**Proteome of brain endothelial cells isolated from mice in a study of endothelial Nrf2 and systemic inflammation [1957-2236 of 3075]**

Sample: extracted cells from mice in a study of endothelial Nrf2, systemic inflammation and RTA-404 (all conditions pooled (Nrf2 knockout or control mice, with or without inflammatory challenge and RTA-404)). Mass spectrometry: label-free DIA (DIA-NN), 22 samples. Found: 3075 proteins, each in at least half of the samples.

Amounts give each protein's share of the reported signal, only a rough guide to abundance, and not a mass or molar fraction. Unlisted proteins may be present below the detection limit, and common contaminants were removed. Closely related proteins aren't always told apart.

| Rank | Gene | Amount (ppm) | Seen in |
| --- | --- | --- | --- |
| 1957 | Emc2 | 24 | 22/22 |
| 1958 | Use1 | 24 | 22/22 |
| 1959 | Acaa1a | 24 | 19/22 |
| 1960 | Stat5a | 24 | 22/22 |
| 1961 | Farsa | 24 | 22/22 |
| 1962 | Acad10 | 24 | 19/22 |
| 1963 | Mfap1a/Mfap1b | 24 | 22/22 |
| 1964 | Dtx3l | 24 | 20/22 |
| 1965 | Cldn5 | 24 | 22/22 |
| 1966 | Nme3 | 24 | 19/22 |
| 1967 | Pik3c2a | 24 | 22/22 |
| 1968 | Pym1 | 24 | 22/22 |
| 1969 | Btf3 | 24 | 21/22 |
| 1970 | Impdh1 | 24 | 22/22 |
| 1971 | Dip2b | 24 | 21/22 |
| 1972 | Pmpcb | 24 | 19/22 |
| 1973 | Sumo1 | 24 | 22/22 |
| 1974 | Ptgfrn | 24 | 22/22 |
| 1975 | Htatsf1 | 24 | 20/22 |
| 1976 | Cdk17 | 23 | 22/22 |
| 1977 | Caskin2 | 23 | 22/22 |
| 1978 | Srpra | 23 | 20/22 |
| 1979 | Sgta | 23 | 22/22 |
| 1980 | Nae1 | 23 | 22/22 |
| 1981 | Ttll12 | 23 | 16/22 |
| 1982 | Erbin | 23 | 21/22 |
| 1983 | Prmt1 | 23 | 22/22 |
| 1984 | Slirp | 23 | 22/22 |
| 1985 | Cirbp | 23 | 19/22 |
| 1986 | Ccdc9 | 23 | 22/22 |
| 1987 | Mtss1 | 23 | 22/22 |
| 1988 | Myo18a | 23 | 22/22 |
| 1989 | Coq9 | 23 | 22/22 |
| 1990 | Tagln | 23 | 22/22 |
| 1991 | Samd9l | 23 | 22/22 |
| 1992 | Efr3b | 23 | 22/22 |
| 1993 | Gak | 23 | 22/22 |
| 1994 | Uso1 | 23 | 22/22 |
| 1995 | Gfm1 | 23 | 22/22 |
| 1996 | Coro2a | 23 | 21/22 |
| 1997 | Mogs | 23 | 22/22 |
| 1998 | Nap1l4 | 23 | 22/22 |
| 1999 | Odf2 | 23 | 20/22 |
| 2000 | Tfeb | 23 | 19/22 |
| 2001 | Pi4ka | 23 | 22/22 |
| 2002 | Itgb3 | 23 | 20/22 |
| 2003 | Arhgap25 | 23 | 22/22 |
| 2004 | Gda | 23 | 20/22 |
| 2005 | Acyp2 | 23 | 22/22 |
| 2006 | Lin7c | 23 | 22/22 |
| 2007 | Wbp11 | 22 | 22/22 |
| 2008 | Agpat4 | 22 | 21/22 |
| 2009 | Ddrgk1 | 22 | 21/22 |
| 2010 | Ptdss1 | 22 | 14/22 |
| 2011 | Prkcb | 22 | 20/22 |
| 2012 | Igbp1 | 22 | 19/22 |
| 2013 | Gbp8 | 22 | 20/22 |
| 2014 | Pld3 | 22 | 17/22 |
| 2015 | Prdx5 | 22 | 19/22 |
| 2016 | Dctn3 | 22 | 22/22 |
| 2017 | Nup153 | 22 | 21/22 |
| 2018 | Wtap | 22 | 21/22 |
| 2019 | Wdr44 | 22 | 21/22 |
| 2020 | Rhbdd2 | 22 | 13/22 |
| 2021 | Prrc1 | 22 | 13/22 |
| 2022 | Kif13b | 22 | 21/22 |
| 2023 | Fhl3 | 22 | 22/22 |
| 2024 | Sypl1 | 22 | 21/22 |
| 2025 | Mical1 | 22 | 22/22 |
| 2026 | Insr | 22 | 17/22 |
| 2027 | Niban1 | 22 | 22/22 |
| 2028 | Map4k4 | 22 | 22/22 |
| 2029 | Strn4 | 22 | 19/22 |
| 2030 | Fscn1 | 22 | 21/22 |
| 2031 | Acadsb | 22 | 22/22 |
| 2032 | Ube2i | 22 | 20/22 |
| 2033 | Mtor | 22 | 22/22 |
| 2034 | Praf2 | 22 | 22/22 |
| 2035 | Cul1 | 22 | 22/22 |
| 2036 | Vps28 | 22 | 22/22 |
| 2037 | Poglut3 | 22 | 21/22 |
| 2038 | Ppfia1 | 22 | 20/22 |
| 2039 | Usp4 | 22 | 21/22 |
| 2040 | Bphl | 22 | 18/22 |
| 2041 | Lsm14a | 22 | 21/22 |
| 2042 | Ghdc | 22 | 18/22 |
| 2043 | Kctd12 | 22 | 22/22 |
| 2044 | Nufip2 | 22 | 20/22 |
| 2045 | Metap2 | 21 | 22/22 |
| 2046 | Tfip11 | 21 | 22/22 |
| 2047 | Rcn1 | 21 | 22/22 |
| 2048 | Marcks | 21 | 22/22 |
| 2049 | Nup133 | 21 | 22/22 |
| 2050 | Stag2 | 21 | 21/22 |
| 2051 | Poglut1 | 21 | 21/22 |
| 2052 | Ptgr2 | 21 | 17/22 |
| 2053 | Mprip | 21 | 21/22 |
| 2054 | Scrib | 21 | 22/22 |
| 2055 | Vti1a | 21 | 21/22 |
| 2056 | Q9D937 | 21 | 19/22 |
| 2057 | Rbm25 | 21 | 22/22 |
| 2058 | Dnaja4 | 21 | 22/22 |
| 2059 | Stam | 21 | 19/22 |
| 2060 | Capza1 | 21 | 22/22 |
| 2061 | Ppm1h | 21 | 19/22 |
| 2062 | Vrk1 | 21 | 19/22 |
| 2063 | Got1 | 21 | 22/22 |
| 2064 | Dnajc7 | 21 | 22/22 |
| 2065 | Slc25a22 | 21 | 20/22 |
| 2066 | Slc7a1 | 21 | 21/22 |
| 2067 | Cyrib | 21 | 18/22 |
| 2068 | Lipe | 21 | 19/22 |
| 2069 | Kcmf1 | 21 | 20/22 |
| 2070 | Ushbp1 | 21 | 21/22 |
| 2071 | Ppp2r2a | 21 | 22/22 |
| 2072 | Comt | 21 | 20/22 |
| 2073 | Ankrd17 | 21 | 13/22 |
| 2074 | Mark3 | 21 | 22/22 |
| 2075 | Nipal3 | 21 | 17/22 |
| 2076 | Ppp3r1 | 20 | 20/22 |
| 2077 | Nub1 | 20 | 22/22 |
| 2078 | Itga7 | 20 | 22/22 |
| 2079 | Cad | 20 | 22/22 |
| 2080 | Snx12 | 20 | 22/22 |
| 2081 | Dnajb4 | 20 | 22/22 |
| 2082 | Irf2bpl | 20 | 22/22 |
| 2083 | Sfxn1 | 20 | 21/22 |
| 2084 | Syne2 | 20 | 22/22 |
| 2085 | Thoc1 | 20 | 20/22 |
| 2086 | Exoc6b | 20 | 22/22 |
| 2087 | Ak1 | 20 | 18/22 |
| 2088 | Fhod1 | 20 | 22/22 |
| 2089 | Bcar1 | 20 | 22/22 |
| 2090 | Cul4a | 20 | 18/22 |
| 2091 | Taf15 | 20 | 22/22 |
| 2092 | Pdpr | 20 | 16/22 |
| 2093 | Tial1 | 20 | 22/22 |
| 2094 | Hs1bp3 | 20 | 21/22 |
| 2095 | Dr1 | 20 | 17/22 |
| 2096 | Ergic1 | 20 | 22/22 |
| 2097 | Phf11 | 20 | 22/22 |
| 2098 | Ewsr1 | 20 | 22/22 |
| 2099 | H6pd | 20 | 15/22 |
| 2100 | Itpa | 20 | 22/22 |
| 2101 | Adsl | 20 | 22/22 |
| 2102 | C2cd2l | 20 | 22/22 |
| 2103 | Sec16a | 20 | 22/22 |
| 2104 | Gabpa | 20 | 20/22 |
| 2105 | Abraxas2 | 20 | 22/22 |
| 2106 | Ubxn4 | 20 | 18/22 |
| 2107 | Papss1 | 20 | 20/22 |
| 2108 | Nploc4 | 20 | 22/22 |
| 2109 | Vamp7 | 19 | 17/22 |
| 2110 | Fry | 19 | 22/22 |
| 2111 | Celf2 | 19 | 16/22 |
| 2112 | Chp1 | 19 | 21/22 |
| 2113 | Nup107 | 19 | 18/22 |
| 2114 | Cwc22 | 19 | 22/22 |
| 2115 | Opa3 | 19 | 18/22 |
| 2116 | Tusc3 | 19 | 16/22 |
| 2117 | Slc4a4 | 19 | 17/22 |
| 2118 | Elp1 | 19 | 22/22 |
| 2119 | Etf1 | 19 | 11/22 |
| 2120 | Adprs | 19 | 20/22 |
| 2121 | Hm13 | 19 | 22/22 |
| 2122 | Agpat5 | 19 | 19/22 |
| 2123 | Atad3a | 19 | 22/22 |
| 2124 | Atp6v1f | 19 | 17/22 |
| 2125 | Atp6v1h | 19 | 22/22 |
| 2126 | Ifih1 | 19 | 22/22 |
| 2127 | Tpp2 | 19 | 20/22 |
| 2128 | Map1s | 19 | 21/22 |
| 2129 | Mbd1 | 19 | 15/22 |
| 2130 | P4ha1 | 19 | 17/22 |
| 2131 | Zfp638 | 19 | 22/22 |
| 2132 | Prnp | 19 | 21/22 |
| 2133 | Stx8 | 19 | 18/22 |
| 2134 | Abce1 | 19 | 22/22 |
| 2135 | Nudcd2 | 19 | 20/22 |
| 2136 | Slfn5 | 19 | 22/22 |
| 2137 | Zc3h18 | 19 | 22/22 |
| 2138 | Actr2 | 19 | 21/22 |
| 2139 | Pgm3 | 19 | 15/22 |
| 2140 | Wdr33 | 19 | 22/22 |
| 2141 | Rheb | 19 | 21/22 |
| 2142 | Mboat7 | 19 | 20/22 |
| 2143 | Usp10 | 19 | 22/22 |
| 2144 | Tanc1 | 19 | 22/22 |
| 2145 | Nfkb2 | 19 | 19/22 |
| 2146 | Ppp6c | 19 | 22/22 |
| 2147 | Tsg101 | 19 | 22/22 |
| 2148 | Acyp1 | 19 | 21/22 |
| 2149 | Thoc2 | 19 | 21/22 |
| 2150 | Fas | 19 | 17/22 |
| 2151 | Fahd2a | 18 | 22/22 |
| 2152 | Vwa8 | 18 | 22/22 |
| 2153 | Pgm1 | 18 | 22/22 |
| 2154 | Ufl1 | 18 | 22/22 |
| 2155 | Sart1 | 18 | 22/22 |
| 2156 | Actr1b | 18 | 20/22 |
| 2157 | Magi3 | 18 | 22/22 |
| 2158 | Tcerg1 | 18 | 22/22 |
| 2159 | Skt | 18 | 22/22 |
| 2160 | Ldah | 18 | 21/22 |
| 2161 | Jam3 | 18 | 21/22 |
| 2162 | Isg20l2 | 18 | 19/22 |
| 2163 | Spcs3 | 18 | 21/22 |
| 2164 | Atl1 | 18 | 21/22 |
| 2165 | Txndc17 | 18 | 21/22 |
| 2166 | Dcakd | 18 | 20/22 |
| 2167 | Psmb3 | 18 | 20/22 |
| 2168 | Trip11 | 18 | 22/22 |
| 2169 | Stk3 | 18 | 22/22 |
| 2170 | Gmpr | 18 | 17/22 |
| 2171 | Akap8 | 18 | 21/22 |
| 2172 | Aldh16a1 | 18 | 21/22 |
| 2173 | Septin5 | 18 | 16/22 |
| 2174 | Anapc1 | 18 | 22/22 |
| 2175 | Nosip | 18 | 22/22 |
| 2176 | Ebna1bp2 | 18 | 17/22 |
| 2177 | Osbpl2 | 18 | 22/22 |
| 2178 | Suox | 18 | 22/22 |
| 2179 | Dnajc13 | 18 | 22/22 |
| 2180 | Nos1 | 18 | 22/22 |
| 2181 | Cbr3 | 18 | 16/22 |
| 2182 | Nek7 | 18 | 21/22 |
| 2183 | Arsb | 18 | 22/22 |
| 2184 | Qars1 | 18 | 21/22 |
| 2185 | Kif3b | 18 | 17/22 |
| 2186 | Lgals3bp | 18 | 18/22 |
| 2187 | Itm2a | 18 | 20/22 |
| 2188 | C1qc | 18 | 22/22 |
| 2189 | Tsc22d2 | 18 | 21/22 |
| 2190 | Rpa1 | 18 | 22/22 |
| 2191 | Fli1 | 18 | 19/22 |
| 2192 | Pak1ip1 | 18 | 21/22 |
| 2193 | Fbxo22 | 18 | 22/22 |
| 2194 | Mtmr6 | 17 | 22/22 |
| 2195 | Nt5c2 | 17 | 22/22 |
| 2196 | Rbm22 | 17 | 22/22 |
| 2197 | Psph | 17 | 20/22 |
| 2198 | Basp1 | 17 | 22/22 |
| 2199 | Arhgap29 | 17 | 19/22 |
| 2200 | Cul4b | 17 | 19/22 |
| 2201 | Atp11c | 17 | 20/22 |
| 2202 | Rcsd1 | 17 | 22/22 |
| 2203 | Oard1 | 17 | 16/22 |
| 2204 | Atp5mg | 17 | 19/22 |
| 2205 | Ogdhl | 17 | 22/22 |
| 2206 | Cog1 | 17 | 19/22 |
| 2207 | Fasn | 17 | 22/22 |
| 2208 | Atp1b1 | 17 | 22/22 |
| 2209 | Camk2b | 17 | 16/22 |
| 2210 | Tinagl1 | 17 | 21/22 |
| 2211 | Hmgcl | 17 | 21/22 |
| 2212 | Ppp2r5d | 17 | 16/22 |
| 2213 | Man2a1 | 17 | 21/22 |
| 2214 | Amt | 17 | 16/22 |
| 2215 | Abhd14b | 17 | 22/22 |
| 2216 | Abhd16a | 17 | 22/22 |
| 2217 | Cdk19 | 17 | 18/22 |
| 2218 | Pgm2l1 | 17 | 22/22 |
| 2219 | Rnf31 | 17 | 21/22 |
| 2220 | Cox7b | 17 | 21/22 |
| 2221 | Ptp4a2 | 17 | 18/22 |
| 2222 | Fmr1 | 17 | 22/22 |
| 2223 | Otud7b | 17 | 18/22 |
| 2224 | Phf2 | 17 | 20/22 |
| 2225 | Fam107a | 17 | 21/22 |
| 2226 | Ghitm | 17 | 22/22 |
| 2227 | Gpr107 | 17 | 19/22 |
| 2228 | Fah | 17 | 22/22 |
| 2229 | Rbm10 | 17 | 22/22 |
| 2230 | Fdx1 | 16 | 19/22 |
| 2231 | Apip | 16 | 21/22 |
| 2232 | Pak4 | 16 | 21/22 |
| 2233 | Srp9 | 16 | 13/22 |
| 2234 | Plcg2 | 16 | 22/22 |
| 2235 | Pdcl | 16 | 13/22 |
| 2236 | Plpp6 | 16 | 20/22 |